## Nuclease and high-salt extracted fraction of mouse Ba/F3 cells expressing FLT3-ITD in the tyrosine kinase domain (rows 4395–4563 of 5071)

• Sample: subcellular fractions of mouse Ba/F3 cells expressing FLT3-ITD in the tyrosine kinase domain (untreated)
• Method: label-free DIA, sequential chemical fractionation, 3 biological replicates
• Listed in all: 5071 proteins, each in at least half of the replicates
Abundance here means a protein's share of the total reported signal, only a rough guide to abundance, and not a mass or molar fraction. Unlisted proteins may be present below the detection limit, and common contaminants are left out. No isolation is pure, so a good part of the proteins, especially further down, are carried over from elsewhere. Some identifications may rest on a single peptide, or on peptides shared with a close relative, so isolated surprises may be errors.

| Symbol | Accession | Name | Share (ppm) | Annotated in |
| --- | --- | --- | --- | --- |
| Pkp4 | Q68FH0 | Plakophilin-4 | 6.6 | cell junction and desmosome |
| Odf2 | A3KGV1 | Outer dense fiber protein 2 | 6.6 | cytoplasm and cytoskeleton |
| Mus81 | Q91ZJ0 | Structure-specific endonuclease subunit MUS81 | 6.6 | nucleus and nucleolus |
| Xpo5 | Q924C1 | Exportin-5 | 6.6 | nucleus and cytoplasm |
| Dpcd | Q8BPA8 | Protein DPCD | 6.6 |  |
| Ncoa4 | Q5U4H9 | Nuclear receptor coactivator 4 | 6.6 | cytoplasmic vesicle and autophagosome |
| Mterf1a | Q8CHZ9 | Transcription termination factor 1a, mitochondrial | 6.6 | mitochondrion |
| Zbtb40 | Zbtb40 |  | 6.6 |  |
| Qdpr | Q8BVI4 | Dihydropteridine reductase | 6.6 |  |
| Nfkb1 | P25799 | Nuclear factor NF-kappa-B p105 subunit | 6.5 | cytoplasm and nucleus |
| Tnrc6b | Q8BKI2 | Trinucleotide repeat-containing gene 6B protein | 6.5 | cytoplasm and p-body |
| Nadk2 | Q8C5H8 | NAD kinase 2, mitochondrial | 6.5 | mitochondrion |
| Chmp3 | Q9CQ10 | Charged multivesicular body protein 3 | 6.5 | cytoplasm and cytosol |
| Hpcal1 | P62748 | Hippocalcin-like protein 1 | 6.5 | membrane |
| Slc4a7 | Q8BTY2 | Sodium bicarbonate cotransporter 3 | 6.5 | basolateral cell membrane and apical cell membrane |
| H2-DMb2 | H2-DMb2 |  | 6.5 |  |
| Rtel1 | Q0VGM9 | Regulator of telomere elongation helicase 1 | 6.5 | nucleus |
| Washc4 | Q3UMB9 | WASH complex subunit 4 | 6.5 | early endosome |
| Net1 | Q9Z206 | Neuroepithelial cell-transforming gene 1 protein | 6.5 | cytoplasm and nucleus |
| Evi2a | P20934 | Protein EVI2A | 6.5 | membrane |
| Tcf3 | P15806 | Transcription factor E2-alpha | 6.5 | nucleus |
| Tmc6 | Q7TN60 | Transmembrane channel-like protein 6 | 6.5 | endoplasmic reticulum |
| Immp2l | Q8BPT6 | Mitochondrial inner membrane protease subunit 2 | 6.5 | mitochondrion |
| Pxk | Q8BX57 | PX domain-containing protein kinase-like protein | 6.5 | cytoplasm and cell membrane |
| E2f3 | O35261 | Transcription factor E2F3 | 6.4 | nucleus |
| Taf1d | Q9D4V4 | TATA box-binding protein-associated factor RNA polymerase I subunit D | 6.4 | nucleus |
| Zfp715 | Zfp715 |  | 6.4 |  |
| Setd3 | Q91WC0 | Actin-histidine N-methyltransferase | 6.4 | cytoplasm and nucleus |
| Riok1 | Q922Q2 | Serine/threonine-protein kinase RIO1 | 6.4 | cytoplasm and cytosol |
| Nrros | Q8BMT4 | Transforming growth factor beta activator LRRC33 | 6.4 | cell membrane and endoplasmic reticulum |
| Sox6 | P40645 | Transcription factor SOX-6 | 6.4 | nucleus and cytoplasm |
| Kif15 | Q6P9L6 | Kinesin-like protein KIF15 | 6.4 | cytoplasm and cytoskeleton |
| Znf260 | Q62513 | Zinc finger protein 260 | 6.4 | nucleus |
| Fanca | Q9JL70 | Fanconi anemia group A protein homolog | 6.4 | nucleus and cytoplasm |
| Tsnax | Q9QZE7 | Translin-associated protein X | 6.4 | cytoplasm and perinuclear region |
| Pex11g | Q6P6M5 | Peroxisomal membrane protein 11C | 6.3 | peroxisome |
| Hibch | Q8QZS1 | 3-hydroxyisobutyryl-CoA hydrolase, mitochondrial | 6.3 | mitochondrion |
| Add2 | Q9QYB8 | Beta-adducin | 6.3 | cytoplasm and cytoskeleton |
| Trip11 | Trip11 |  | 6.3 |  |
| Rnf219 | Rnf219 |  | 6.3 |  |
| Sar1a | P36536 | Small COPII coat GTPase SAR1A | 6.3 | endoplasmic reticulum and Golgi |
| Cab39 | Q06138 | Calcium-binding protein 39 | 6.3 | cytoplasm |
| Aldh6a1 | Q9EQ20 | Methylmalonate-semialdehyde/malonate-semialdehyde dehydrogenase [acylating], mitochondrial | 6.3 | mitochondrion |
| Trove2 | Trove2 |  | 6.3 |  |
| Pigm | Q8C2R7 | GPI alpha-1,4-mannosyltransferase I, catalytic subunit | 6.3 | endoplasmic reticulum |
| Pprc1 | Q6NZN1 | Peroxisome proliferator-activated receptor gamma coactivator-related protein 1 | 6.3 | nucleus |
| Idi1 | P58044 | Isopentenyl-diphosphate Delta-isomerase 1 | 6.2 | peroxisome |
| Samhd1 | Q60710 | Deoxynucleoside triphosphate triphosphohydrolase SAMHD1 | 6.2 | nucleus and chromosome |
| Mutyh | Q99P21 | Adenine DNA glycosylase | 6.2 | nucleus and mitochondrion |
| Abhd17b | Q7M759 | Alpha/beta hydrolase domain-containing protein 17B | 6.2 | cell membrane and recycling endosome membrane |
| Dennd6a | Q8BH65 | Protein DENND6A | 6.2 | recycling endosome and cytoplasm |
| Ptpn9 | O35239 | Tyrosine-protein phosphatase non-receptor type 9 | 6.2 | cytoplasm |
| Pms1 | Pms1 |  | 6.2 |  |
| Tfe3 | Q64092 | Transcription factor E3 | 6.2 | cytoplasm and cytosol |
| Ykt6 | Q9CQW1 | Synaptobrevin homolog YKT6 | 6.1 | cytoplasm and cytosol |
| Ctc1 | Q5SUQ9 | CST complex subunit CTC1 | 6.1 | nucleus and chromosome |
| Gphn | Q8BUV3 | Gephyrin | 6.1 | postsynaptic cell membrane and cell membrane |
| Mon1b | Q8BMQ8 | Vacuolar fusion protein MON1 homolog B | 6.1 |  |
| Sac3d1 | A6H687 | SAC3 domain-containing protein 1 | 6.1 | cytoplasm and cytoskeleton |
| Alg12 | Q8VDB2 | Dol-P-Man:Man(7)GlcNAc(2)-PP-Dol alpha-1,6-mannosyltransferase | 6.1 | endoplasmic reticulum |
| Trit1 | Q80UN9 | tRNA dimethylallyltransferase | 6.1 | mitochondrion and cytoplasm |
| Tfr2 | Q9JKX3 | Transferrin receptor protein 2 | 6.1 | cell membrane and cytoplasm |
| Prrc2b | Q7TPM1 | Protein PRRC2B | 6.1 |  |
| Dhrsx | Q8VBZ0 | Polyprenol dehydrogenase | 6.1 | lipid droplet and secreted |
| Ndrg1 | Q62433 | Protein NDRG1 | 6.1 | cytoplasm and cytosol |
| Pdpr | Q7TSQ8 | Pyruvate dehydrogenase phosphatase regulatory subunit, mitochondrial | 6.1 | mitochondrion |
| Rap2b | P61226 | Ras-related protein Rap-2b | 6.1 | recycling endosome membrane |
| Tef | Q9JLC6 | Thyrotroph embryonic factor | 6.1 | nucleus |
| Capn2 | O08529 | Calpain-2 catalytic subunit | 6 | cytoplasm and cell membrane |
| Anxa4 | P97429 | Annexin A4 | 6 | zymogen granule membrane |
| Mrpl51 | Q9CPY1 | Large ribosomal subunit protein mL51 | 6 | mitochondrion |
| Dmxl2 | Q8BPN8 | DmX-like protein 2 | 6 | cytoplasmic vesicle and secretory vesicle |
| Grk6 | O70293 | G protein-coupled receptor kinase 6 | 6 | membrane |
| Gapt | Q8CB93 | Protein GAPT | 6 | cell membrane |
| Tor1b | Q9ER41 | Torsin-1B | 6 | endoplasmic reticulum and nucleus |
| Zbtb16 | Zbtb16 |  | 6 |  |
| Slc35b3 | Q922Q5 | Adenosine 3'-phospho 5'-phosphosulfate transporter 2 | 6 | Golgi |
| Tacc3 | Q9JJ11 | Transforming acidic coiled-coil-containing protein 3 | 6 | cytoplasm and cytoskeleton |
| Tubb3 | Q9ERD7 | Tubulin beta-3 chain | 6 | cytoplasm and cytoskeleton |
| Slc12a9 | Q99MR3 | Solute carrier family 12 member 9 | 6 | cell membrane and lysosome |
| Galnt10 | Q6P9S7 | Polypeptide N-acetylgalactosaminyltransferase 10 | 5.9 | Golgi |
| mt-Co3 | P00416 | Cytochrome c oxidase subunit 3 | 5.9 | mitochondrion |
| Nemp1 | Q6ZQE4 | Nuclear envelope integral membrane protein 1 | 5.9 | nucleus |
| Eef1e1 | Q9D1M4 | Eukaryotic translation elongation factor 1 epsilon-1 | 5.9 | cytoplasm and nucleus |
| Slc25a30 | Q9CR58 | Kidney mitochondrial carrier protein 1 | 5.9 | mitochondrion |
| Prkcd | P28867 | Protein kinase C delta type | 5.9 | cytoplasm and perinuclear region |
| Zfp958 | Zfp958 |  | 5.9 |  |
| Wdr6 | Q99ME2 | tRNA (34-2'-O)-methyltransferase regulator WDR6 | 5.9 | cytoplasm |
| Lipe | P54310 | Hormone-sensitive lipase | 5.9 | cell membrane and membrane |
| Eif1b | Q9CXU9 | Eukaryotic translation initiation factor 1b | 5.9 |  |
| 1110059E24Rik | 1110059E24Rik |  | 5.9 |  |
| Rab4b | Q91ZR1 | Ras-related protein Rab-4B | 5.9 | cell membrane and early endosome membrane |
| Keap1 | Q9Z2X8 | Kelch-like ECH-associated protein 1 | 5.9 | cytoplasm and nucleus |
| Vars2 | Q3U2A8 | Valine--tRNA ligase, mitochondrial | 5.9 | mitochondrion |
| Adss | Adss |  | 5.9 |  |
| Stx11 | Q9D3G5 | Syntaxin-11 | 5.9 | membrane and Golgi |
| Snx19 | Q6P4T1 | Sorting nexin-19 | 5.9 | early endosome membrane and cytoplasmic vesicle membrane |
| Usp8 | Q80U87 | Ubiquitin carboxyl-terminal hydrolase 8 | 5.9 | cytoplasm and nucleus |
| Thada | A8C756 | tRNA (32-2'-O)-methyltransferase regulator THADA | 5.8 |  |
| Trappc5 | Q9CQA1 | Trafficking protein particle complex subunit 5 | 5.8 | Golgi and endoplasmic reticulum |
| Plcg2 | Q8CIH5 | 1-phosphatidylinositol 4,5-bisphosphate phosphodiesterase gamma-2 | 5.8 | membrane raft |
| C2cd2l | Q80X80 | Phospholipid transfer protein C2CD2L | 5.8 | endoplasmic reticulum and cell membrane |
| Zgpat | Q8VDM1 | Zinc finger CCCH-type with G patch domain-containing protein | 5.8 | nucleus |
| Man2b2 | O54782 | Epididymis-specific alpha-mannosidase | 5.8 | secreted |
| Ppp6c | Q9CQR6 | Serine/threonine-protein phosphatase 6 catalytic subunit | 5.8 | mitochondrion and cytoplasm |
| Mgat5 | Q8R4G6 | Alpha-1,6-mannosylglycoprotein 6-beta-N-acetylglucosaminyltransferase A | 5.8 | Golgi and perikaryon |
| Ppfibp1 | Q8C8U0 | Liprin-beta-1 | 5.8 | cytoplasm and cell cortex |
| Selenbp1 | P17563 | Methanethiol oxidase | 5.8 | nucleus and cytoplasm |
| Stk19 | Stk19 |  | 5.8 |  |
| Cog6 | Q8R3I3 | Conserved oligomeric Golgi complex subunit 6 | 5.8 | Golgi |
| Slx1b | Q8BX32 | Structure-specific endonuclease subunit SLX1 | 5.8 | nucleus |
| Pigw | Q8C398 | Glucosaminyl-phosphatidylinositol-acyltransferase PIGW | 5.8 | endoplasmic reticulum |
| Pdcd2 | P46718 | Programmed cell death protein 2 | 5.8 | nucleus |
| Tram2 | Q924Z5 | Translocating chain-associated membrane protein 2 | 5.8 | membrane |
| Vps41 | Q5KU39 | Vacuolar protein sorting-associated protein 41 homolog | 5.8 | endosome membrane and late endosome membrane |
| Akap9 | Q70FJ1 | A-kinase anchor protein 9 | 5.7 | Golgi and cytoplasm |
| Zfp317 | Zfp317 |  | 5.7 |  |
| Zfand1 | Q8BFR6 | AN1-type zinc finger protein 1 | 5.7 | cytoplasm and stress granule |
| Ghdc | Q99J23 | GH3 domain-containing protein | 5.7 | endoplasmic reticulum and nucleus |
| Khdc4 | Q3TCX3 | KH homology domain-containing protein 4 | 5.7 | nucleus and cytoplasm |
| Cfap99 | Cfap99 |  | 5.7 |  |
| Atp2c1 | Q80XR2 | Calcium-transporting ATPase type 2C member 1 | 5.7 | Golgi |
| Irf3 | P70671 | Interferon regulatory factor 3 | 5.7 | cytoplasm and nucleus |
| Pik3r1 | P26450 | Phosphatidylinositol 3-kinase regulatory subunit alpha | 5.7 |  |
| Dcp2 | Q9CYC6 | m7GpppN-mRNA hydrolase | 5.7 | cytoplasm and p-body |
| Sytl1 | Q99N80 | Synaptotagmin-like protein 1 | 5.7 | endomembrane system and cell membrane |
| Psmb10 | O35955 | Proteasome subunit beta type-10 | 5.7 | cytoplasm and nucleus |
| Clec2i | Q9WVF9 | C-type lectin domain family 2 member I | 5.7 | cell membrane |
| Cib1 | Q9Z0F4 | Calcium and integrin-binding protein 1 | 5.7 | membrane and cell membrane |
| Trmt1l | A2RSY6 | tRNA (guanine(27)-N(2))-dimethyltransferase | 5.7 | nucleus and nucleolus |
| Znf330 | Q922H9 | Zinc finger protein 330 | 5.7 | nucleus and nucleolus |
| Rc3h1 | Q4VGL6 | Roquin-1 | 5.7 | cytoplasm and p-body |
| Pip4k2b | Q80XI4 | Phosphatidylinositol 5-phosphate 4-kinase type-2 beta | 5.7 | endoplasmic reticulum and cell membrane |
| Msra | Q9D6Y7 | Mitochondrial peptide methionine sulfoxide reductase | 5.6 | mitochondrion and cytoplasm |
| Atp13a3 | Q5XF89 | Polyamine-transporting ATPase 13A3 | 5.6 | recycling endosome membrane and early endosome membrane |
| Myh7b | A2AQP0 | Myosin-7B | 5.6 | membrane |
| Znf18 | Q810A1 | Zinc finger protein 18 | 5.6 | nucleus |
| Zbtb34 | Zbtb34 |  | 5.6 |  |
| Selenok | Q9JLJ1 | Selenoprotein K | 5.6 | endoplasmic reticulum and cell membrane |
| Tut7 | Q5BLK4 | Terminal uridylyltransferase 7 | 5.6 | cytoplasm |
| Dcaf8 | Q8N7N5 | DDB1- and CUL4-associated factor 8 | 5.6 | nucleus and cytoplasm |
| Trappc4 | Q9ES56 | Trafficking protein particle complex subunit 4 | 5.6 | postsynaptic cell membrane and Golgi |
| Yif1a | Q91XB7 | Protein YIF1A | 5.6 | endoplasmic reticulum and Golgi |
| Dclre1a | Q9JIC3 | DNA cross-link repair 1A protein | 5.6 | nucleus |
| Rab27b | Q99P58 | Ras-related protein Rab-27B | 5.6 | membrane and late endosome |
| Taf4b | G5E8Z2 | Transcription initiation factor TFIID subunit 4B | 5.6 | nucleus and cytoplasm |
| Isyna1 | Q9JHU9 | Inositol-3-phosphate synthase 1 | 5.6 | cytoplasm |
| Cdkn1a | P39689 | Cyclin-dependent kinase inhibitor 1 | 5.6 | cytoplasm and nucleus |
| Utrn | Utrn |  | 5.6 |  |
| Polr3k | Q9CQZ7 | DNA-directed RNA polymerase III subunit RPC10 | 5.6 | nucleus |
| Ccdc97 | Q9DBT3 | Coiled-coil domain-containing protein 97 | 5.6 | nucleus |
| Taok1 | Q5F2E8 | Serine/threonine-protein kinase TAO1 | 5.5 | cytoplasm |
| Ears2 | Q9CXJ1 | Nondiscriminating glutamyl-tRNA synthetase EARS2, mitochondrial | 5.5 | mitochondrion |
| Ubac1 | Q8VDI7 | Ubiquitin-associated domain-containing protein 1 | 5.5 | cytoplasm |
| Zc3h8 | Q9JJ48 | Zinc finger CCCH domain-containing protein 8 | 5.5 | nucleus |
| Slc38a10 | Q5I012 | Solute carrier family 38 member 10 | 5.5 | membrane |
| Gramd1a | Q8VEF1 | Protein Aster-A | 5.5 | endoplasmic reticulum and cell membrane |
| H2-T23 | P06339 | H-2 class I histocompatibility antigen, D-37 alpha chain | 5.5 | membrane |
| Prr3 | Q811B5 | Proline-rich protein 3 | 5.5 |  |
| Rdh10 | Q8VCH7 | Retinol dehydrogenase 10 | 5.5 | microsome membrane and endoplasmic reticulum |
| Ndufaf6 | A2AIL4 | NADH dehydrogenase (ubiquinone) complex I, assembly factor 6 | 5.5 | mitochondrion |
| Rgs18 | Q99PG4 | Regulator of G-protein signaling 18 | 5.5 | cytoplasm |
| Papola | Q61183 | Poly(A) polymerase alpha | 5.4 | nucleus |
| Zbtb1 | Q91VL9 | Zinc finger and BTB domain-containing protein 1 | 5.4 | nucleus and nucleoplasm |
| Xbp1 | O35426 | X-box-binding protein 1 | 5.4 | endoplasmic reticulum and nucleus |
| Zbtb4 | Q5F293 | Zinc finger and BTB domain-containing protein 4 | 5.4 | nucleus and chromosome |
| Ugdh | O70475 | UDP-glucose 6-dehydrogenase | 5.4 |  |
| Ubash3b | Q8BGG7 | Ubiquitin-associated and SH3 domain-containing protein B | 5.4 | cytoplasm and nucleus |
| Pusl1 | A2ADA5 | tRNA pseudouridine synthase-like 1 | 5.4 |  |